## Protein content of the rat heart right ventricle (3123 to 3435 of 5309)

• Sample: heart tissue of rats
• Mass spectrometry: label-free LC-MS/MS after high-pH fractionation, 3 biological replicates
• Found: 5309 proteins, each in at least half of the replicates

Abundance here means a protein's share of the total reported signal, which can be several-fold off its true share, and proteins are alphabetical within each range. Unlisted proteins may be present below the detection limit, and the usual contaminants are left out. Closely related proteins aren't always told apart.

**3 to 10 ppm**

| Gene | Description |
| --- | --- |
| Aamp | angio-associated, migratory cell protein |
| Abcd1 | ATP-binding cassette, subfamily D (ALD), member 1 |
| Abr | active BCR-related |
| Acap2 | ArfGAP with coiled-coil, ankyrin repeat and PH domains 2 |
| Add2 | adducin 2 (beta) |
| Adipoq | adiponectin, C1Q and collagen domain containing |
| Adpgk | ADP-dependent glucokinase |
| Adss | adenylosuccinate synthase |
| Agpat4 | 1-acyl-sn-glycerol-3-phosphate acyltransferase delta |
| Agtpbp1 | ATP/GTP binding protein 1 |
| Akap13 | A kinase (PRKA) anchor protein 13 |
| Alg2 | ALG2, alpha-1,3/1,6-mannosyltransferase |
| Alkbh7 | alkB, alkylation repair homolog 7 (E. coli) |
| Ankrd28 | ankyrin repeat domain 28 |
| Ano6 | anoctamin 6 |
| Apom | apolipoprotein M |
| Arfgap1 | ADP-ribosylation factor GTPase activating protein 1 |
| Arhgap35 | Rho GTPase activating protein 35 |
| Arhgap5 | Rho GTPase activating protein 5 |
| Arhgef10l | Rho guanine nucleotide exchange factor (GEF) 10-like |
| Arl6 | ADP-ribosylation factor-like 6 |
| Armc8 | armadillo repeat containing 8 |
| Arsb | Arylsulfatase B |
| Arvcf | armadillo repeat gene deleted in velo-cardio-facial syndrome |
| Aspnl1 | asporin |
| Ate1 | arginyltransferase 1 |
| Atp2b4 | Plasma membrane calcium-transporting ATPase 4 |
| Atp6v0d1 | ATPase, H+ transporting, lysosomal V0 subunit D1 |
| Atp6v1g1 | ATPase, H transporting, lysosomal V1 subunit G1 |
| B3galtl | beta 1,3-galactosyltransferase-like |
| Bles03 | UPF0696 protein C11orf68 homolog |
| C1H10orf76 | similar to 9130011E15Rik protein |
| Camsap1 | Calmodulin-regulated spectrin-associated protein 1 |
| Car4 | carbonic anhydrase 4 |
| Carm1 | Histone-arginine methyltransferase CARM1 |
| Carnmt1 | similar to RIKEN cDNA 2410127L17 |
| Ccdc91 | Coiled-coil domain-containing protein 91 |
| Ccny | cyclin Y |
| Ccs | copper chaperone for superoxide dismutase |
| Cdc37l1 | Hsp90 co-chaperone Cdc37-like 1 |
| Cdc42ep1 | Cdc42 effector protein 1 |
| Cdk5 | cyclin-dependent kinase 5 |
| Cfp | complement factor properdin |
| Chkb | Choline/ethanolamine kinase |
| Chmp5 | Charged multivesicular body protein 5 |
| Chpt1 | choline phosphotransferase 1 |
| Cnn1 | calponin 1, basic, smooth muscle |
| Cnnm4 | Metal transporter CNNM4 |
| Cnpy4 | canopy FGF signaling regulator 4 |
| Cobl | Protein cordon-bleu |
| Cog4 | component of oligomeric golgi complex 4 |
| Cog7 | component of oligomeric golgi complex 7 |
| Colgalt1 | collagen beta(1-O)galactosyltransferase 1 |
| Commd1 | copper metabolism (Murr1) domain containing 1 |
| Creld1 | Protein disulfide isomerase Creld1 |
| Crocc | ciliary rootlet coiled-coil, rootletin |
| Cux1 | cut-like homeobox 1 |
| Cyp4b1 | Cytochrome P450 4B1 |
| Daam1 | dishevelled associated activator of morphogenesis 1 |
| Dcaf7 | DDB1 and CUL4 associated factor 7 |
| Dcp1a | decapping mRNA 1A |
| Dctn6 | dynactin 6 |
| Ddx23 | DEAD (Asp-Glu-Ala-Asp) box polypeptide 23 |
| Deptor | DEP domain containing MTOR-interacting protein |
| Dhps | Deoxyhypusine synthase |
| Dhrs7b | dehydrogenase/reductase (SDR family) member 7B |
| Dhx30 | DEAH (Asp-Glu-Ala-His) box helicase 30 |
| Dis3 | DIS3 exosome endoribonuclease and 3-5 exoribonuclease |
| Dmxl1 | Dmx-like 1 |
| Dnajb12 | DnaJ (Hsp40) homolog, subfamily B, member 12 |
| Dnm3 | Dynamin-3 |
| Dock1 | dedicator of cyto-kinesis 1 |
| Dock7 | dedicator of cytokinesis 7 |
| Dpp9 | dipeptidyl peptidase 9 |
| Ece1 | endothelin converting enzyme 1 |
| Echdc1 | enoyl CoA hydratase domain containing 1 |
| Edf1 | endothelial differentiation-related factor 1 |
| Efr3a | EFR3 homolog A (S. cerevisiae) |
| Ehbp1 | EH domain binding protein 1 |
| Ehd3 | EH domain-containing protein 3 |
| Eif2b1 | eukaryotic translation initiation factor 2B, subunit 1 alpha |
| Emb | embigin |
| Emc8 | ER membrane protein complex subunit 8 |
| ENSRNOG00000040303 | CCAAT/enhancer binding protein (C/EBP), zeta, opposite strand |
| ENSRNOG00000048425 | uncharacterized LOC691828 |
| Erbin | erbb2 interacting protein |
| Erlec1 | endoplasmic reticulum lectin 1 |
| Esam | Endothelial cell-selective adhesion molecule |
| Ewsr1 | RNA-binding protein EWS-like |
| Exoc8 | Exocyst complex component 8 |
| F13b | coagulation factor XIII, B polypeptide |
| Faf1 | Fas (TNFRSF6) associated factor 1 |
| Faf2 | FAS-associated factor 2 |
| Fah | Fumarylacetoacetase |
| Fam126a | family with sequence similarity 126, member A |
| Fam45a | family with sequence similarity 45, member A |
| Fam50a | protein FAM50A-like |
| Fam98c | family with sequence similarity 98, member C |
| Fbp2 | Fructose-1,6-bisphosphatase isozyme 2 |
| Fdx1l | ferredoxin 1-like |
| Fkbp9 | Peptidyl-prolyl cis-trans isomerase FKBP9 |
| Flot1 | flotillin 1 |
| Fsd1l | fibronectin type III and SPRY domain containing 1-like |
| Galns | N-acetylgalactosamine-6-sulfatase |
| Gbp7 | similar to guanylate binding protein family, member 6 |
| Gfer | FAD-linked sulfhydryl oxidase ALR |
| Gimap9 | GTPase, IMAP family member 9 |
| Gipc1 | PDZ domain-containing protein GIPC1 |
| Git2 | G protein-coupled receptor kinase interacting ArfGAP 2 |
| Glyr1 | glyoxylate reductase 1 homolog (Arabidopsis) |
| Gnal | guanine nucleotide binding protein, alpha stimulating, olfactory type |
| Gnpda2 | glucosamine-6-phosphate deaminase 2 |
| Gosr2 | golgi SNAP receptor complex member 2 |
| Grn | granulin |
| Gsdmd | gasdermin D |
| Gstm4 | Glutathione S-transferase Mu 4 |
| Gtpbp6 | GTP binding protein 6 (putative) |
| Gucy1a3 | guanylate cyclase 1, soluble, alpha 3 |
| H6pd | hexose-6-phosphate dehydrogenase (glucose 1-dehydrogenase) |
| Hax1 | HCLS1-associated protein X-1 |
| Hcarg | COMM domain-containing protein 5-like |
| Hdgfl3 | Hepatoma-derived growth factor-related protein 3 |
| Herc2 | HECT and RLD domain containing E3 ubiquitin protein ligase 2 |
| Higd2a | HIG1 hypoxia inducible domain family, member 2A |
| Hmgb3 | high mobility group box 3 |
| Hmgcs2 | Hydroxymethylglutaryl-CoA synthase, mitochondrial |
| Hoga1 | 4-hydroxy-2-oxoglutarate aldolase 1 |
| Hs1bp3 | HCLS1 binding protein 3 |
| Hsd17b12 | Very-long-chain 3-oxoacyl-CoA reductase |
| Ifit1bl | interferon-induced protein with tetratricopeptide repeats 1-like B |
| Igbp1 | Immunoglobulin-binding protein 1 |
| Irf2bp2 | interferon regulatory factor 2 binding protein 2 |
| Itm2b | Integral membrane protein 2B |
| Itpr3 | inositol 1,4,5-trisphosphate receptor, type 3 |
| Kank1 | KN motif and ankyrin repeat domains 1 |
| Kif13b | kinesin family member 13B |
| Kif1bp | hypothetical protein LOC606294 |
| Klhl22 | kelch-like family member 22 |
| Lactb | lactamase, beta |
| Lcmt1 | leucine carboxyl methyltransferase 1 |
| Lhpp | phospholysine phosphohistidine inorganic pyrophosphate phosphatase |
| Lipt1 | lipoyltransferase 1 |
| Llgl2 | lethal giant larvae homolog 2 (Drosophila) |
| Lmod2 | leiomodin 2 (cardiac) |
| LOC306766 | hypothetical LOC306766 |
| LOC360919 | similar to alpha-fetoprotein |
| Lpcat3 | Lysophospholipid acyltransferase 5 |
| Lrch3 | leucine-rich repeats and calponin homology (CH) domain containing 3 |
| Lrrc14b | leucine rich repeat containing 14B |
| Luc7l3 | LUC7-like 3 (S. cerevisiae) |
| Lxn | Latexin |
| Lyrm1 | LYR motif containing 1 |
| Lztfl1 | leucine zipper transcription factor-like 1 |
| Map3k5 | mitogen-activated protein kinase kinase kinase 5 |
| Me2 | malic enzyme 2, NAD(+)-dependent, mitochondrial |
| Mical3 | microtubule associated monooxygenase, calponin and LIM domain containing 3 |
| Mknk1 | MAP kinase-interacting serine/threonine kinase 1 |
| Mob2 | MOB kinase activator 2 |
| Mocs2 | molybdenum cofactor synthesis 2 |
| Mpdu1 | mannose-P-dolichol utilization defect 1 |
| Mrpl23 | mitochondrial ribosomal protein L23 |
| Mrpl42 | mitochondrial ribosomal protein L42 |
| Mrpl54 | mitochondrial ribosomal protein L54 |
| Mrps18a | mitochondrial ribosomal protein S18A |
| Mt-nd1 | NADH-ubiquinone oxidoreductase chain 1 |
| Mterf2 | MTERF domain containing 3 |
| Mtmr2 | myotubularin related protein 2 |
| Mtrf1 | mitochondrial translational release factor 1 |
| Mul1 | mitochondrial E3 ubiquitin protein ligase 1 |
| Mvb12b | multivesicular body subunit 12B |
| Nde1 | nudE neurodevelopment protein 1 |
| Ndufb2 | NADH dehydrogenase (ubiquinone) 1 beta subcomplex, 2 |
| Nfkb2 | nuclear factor of kappa light polypeptide gene enhancer in B-cells 2, p49/p100 |
| Nmral1 | NmrA-like family domain containing 1 |
| Nsun2 | NOP2/Sun RNA methyltransferase family, member 2 |
| Nsun4 | NOP2/Sun domain family, member 4 |
| Nt5dc3 | 5-nucleotidase domain containing 3 |
| Ntmt1 | N-terminal Xaa-Pro-Lys N-methyltransferase 1 |
| Nub1 | negative regulator of ubiquitin-like proteins 1 |
| Nudt12 | nudix (nucleoside diphosphate linked moiety X)-type motif 12 |
| Nudt16 | nudix (nucleoside diphosphate linked moiety X)-type motif 16 |
| Nup205 | nucleoporin 205 |
| Nup214 | nucleoporin 214 |
| Nup62 | Nuclear pore glycoprotein p62 |
| Nup85 | Nuclear pore complex protein Nup85 |
| Oma1 | OMA1 zinc metallopeptidase |
| Osbpl11 | oxysterol binding protein-like 11 |
| Palm2 | paralemmin 2 |
| Papln | papilin, proteoglycan-like sulfated glycoprotein |
| Parp14 | poly (ADP-ribose) polymerase family, member 14 |
| Pcbp3 | poly(rC) binding protein 3 |
| Pdpk1 | 3-phosphoinositide-dependent protein kinase 1 |
| Pex14 | Peroxisomal membrane protein PEX14 |
| Pfkfb2 | 6-phosphofructo-2-kinase/fructose-2,6-bisphosphatase 2 |
| Phgdh | phosphoglycerate dehydrogenase |
| Pigs | GPI-anchor transamidase component PIGS |
| Pik3r1 | phosphoinositide-3-kinase, regulatory subunit 1 (alpha) |
| Plekho2 | pleckstrin homology domain containing, family O member 2 |
| Plod1 | procollagen-lysine, 2-oxoglutarate 5-dioxygenase 1 |
| Plscr3 | phospholipid scramblase 3 |
| Polr2a | polymerase (RNA) II (DNA directed) polypeptide A |
| Ppil1 | peptidylprolyl isomerase (cyclophilin)-like 1 |
| Ppip5k2 | diphosphoinositol pentakisphosphate kinase 2 |
| Ppp1r21 | protein phosphatase 1, regulatory subunit 21 |
| Ppp6r2 | protein phosphatase 6, regulatory subunit 2 |
| Ppt1 | palmitoyl-protein thioesterase 1 |
| Prkag2 | protein kinase, AMP-activated, gamma 2 non-catalytic subunit |
| Prkce | protein kinase C, epsilon |
| Prpf6 | pre-mRNA processing factor 6 |
| Prrc2a | proline-rich coiled-coil 2A |
| Ptbp2 | polypyrimidine tract binding protein 2 |
| Ptpn12 | protein tyrosine phosphatase, non-receptor type 12 |
| Ptpn3 | protein tyrosine phosphatase, non-receptor type 3 |
| Rab22a | RAB22A, member RAS oncogene family |
| Rab35 | RAB35, member RAS oncogene family |
| Rab9a | Ras-related protein Rab-9A |
| Rabggtb | Rab geranylgeranyltransferase, beta subunit |
| Rabl6 | RAB, member RAS oncogene family-like 6 |
| Rai14 | Ankycorbin |
| Ralgapb | Ral GTPase activating protein, beta subunit (non-catalytic) |
| Rasa3 | RAS p21 protein activator 3 |
| Rbm25 | RNA binding motif protein 25 |
| Rbm8a | RNA-binding protein 8A |
| Rcc1 | regulator of chromosome condensation 1 |
| Rcn2 | reticulocalbin 2, EF-hand calcium binding domain |
| Renbp | renin binding protein |
| Rfk | riboflavin kinase |
| RGD1309995 | similar to CG13957-PA |
| RGD1311703 | similar to sid2057p |
| RGD1563296 | component of oligomeric golgi complex 5 |
| Ripor2 | Rho family-interacting cell polarization regulator 2 |
| rMCP-1 | mast cell protease 1-like 1 |
| Rnf214 |  |
| Rnmt | mRNA cap guanine-N(7) methyltransferase |
| Samd9l | sterile alpha motif domain containing 9-like |
| Sat2 | spermidine/spermine N1-acetyltransferase family member 2 |
| Scamp2 | secretory carrier membrane protein 2 |
| Sdhaf3 | Succinate dehydrogenase assembly factor 3, mitochondrial |
| Sec61a1 | Sec61 alpha 1 subunit (S. cerevisiae) |
| Sec61b | Sec61 beta subunit |
| Sel1l | sel-1 suppressor of lin-12-like (C. elegans) |
| Sf3a2 | Splicing factor 3A subunit 2 |
| Sfxn3 | sideroflexin 3 |
| Sil1 | Nucleotide exchange factor SIL1 |
| Skiv2l2 | superkiller viralicidic activity 2-like 2 (S. cerevisiae) |
| Slc12a2 | solute carrier family 12 (sodium/potassium/chloride transporter), member 2 |
| Slc3a2 | solute carrier family 3 (amino acid transporter heavy chain), member 2 |
| Slc44a1 | solute carrier family 44 (choline transporter), member 1 |
| Slc9a1 | Sodium/hydrogen exchanger 1 |
| Smarca4 | SWI/SNF related, matrix associated, actin dependent regulator of chromatin, subfamily a, member 4 |
| Smyd5 | SMYD family member 5 |
| Snap29 | synaptosomal-associated protein 29 |
| Snu13 | NHP2-like protein 1 |
| Sparcl1 | SPARC-like 1 (hevin) |
| Spcs3 | signal peptidase complex subunit 3 homolog (S. cerevisiae) |
| Spns1 | Protein spinster homolog 1 |
| Src | Proto-oncogene tyrosine-protein kinase Src |
| Srm | spermidine synthase-like |
| Srsf10 | serine/arginine-rich splicing factor 10 |
| Srsf6 | Serine/arginine-rich splicing factor 6 |
| Ssr3 | signal sequence receptor, gamma |
| Stam2 | signal transducing adaptor molecule (SH3 domain and ITAM motif) 2 |
| Stat2 | signal transducer and activator of transcription 2 |
| Stau2 | Double-stranded RNA-binding protein Staufen homolog 2 |
| Stk10 | serine/threonine kinase 10 |
| Stx17 | Syntaxin-17 |
| Stx6 | syntaxin 6 |
| Stx8 | syntaxin 8 |
| Sugp2 | SURP and G patch domain containing 2 |
| Sumo1 | small ubiquitin-like modifier 1 |
| Szrd1 | SUZ RNA-binding domain-containing |
| Tamm41 | Phosphatidate cytidylyltransferase, mitochondrial |
| Tbc1d13 | TBC1 domain family, member 13 |
| Tbc1d23 | TBC1 domain family, member 23 |
| Tbcel | tubulin folding cofactor E-like |
| Tep1 | telomerase associated protein 1 |
| Tex10 | testis expressed 10 |
| Tha1 | similar to threonine aldolase 1 |
| Thbd | thrombomodulin |
| Tm9sf3 | transmembrane 9 superfamily member 3 |
| Tmed5 | transmembrane emp24 protein transport domain containing 5 |
| Tmem186 | Transmembrane protein 186 |
| Tmem263 | transmembrane protein 263 |
| Tnfaip8 | tumor necrosis factor, alpha-induced protein 8 |
| Tnpo3 | transportin 3 |
| Tns3 | tensin 3 |
| Tomm5 | translocase of outer mitochondrial membrane 5 homolog-like |
| Trappc11 | trafficking protein particle complex 11 |
| Trappc13 | trafficking protein particle complex 13 |
| Trappc9 | trafficking protein particle complex 9 |
| Trio | trio Rho guanine nucleotide exchange factor |
| Trip4 | thyroid hormone receptor interactor 4 |
| Trmu | Mitochondrial tRNA-specific 2-thiouridylase 1 |
| Ttc7b | tetratricopeptide repeat domain 7B |
| Txnip | Thioredoxin-interacting protein |
| Ube2r2 | ubiquitin-conjugating enzyme E2R 2 |
| Ube2z | Ubiquitin-conjugating enzyme E2 Z |
| Ube3c | ubiquitin protein ligase E3C |
| Ube4b | ubiquitination factor E4B |
| Ubl5 | ubiquitin-like 5 |
| Ubr1 | ubiquitin protein ligase E3 component n-recognin 1 |
| Ubr3 | ubiquitin protein ligase E3 component n-recognin 3 |
| Usp25 | ubiquitin specific peptidase 25 |
| Vac14 | Protein VAC14 homolog |
| Vti1a | vesicle transport through interaction with t-SNAREs 1A |
| Wasl | Wiskott-Aldrich syndrome-like |
| Wdr26 | WD repeat domain 26 |
| Wdr45b | WD repeat domain 45B |
| Wdr48 | WD repeat domain 48 |
| Wdr7 | WD repeat-containing protein 7 |
| Wdr82 | WD repeat domain 82 |
| Wnk2 | WNK lysine deficient protein kinase 2 |
| Zfr | zinc finger RNA binding protein |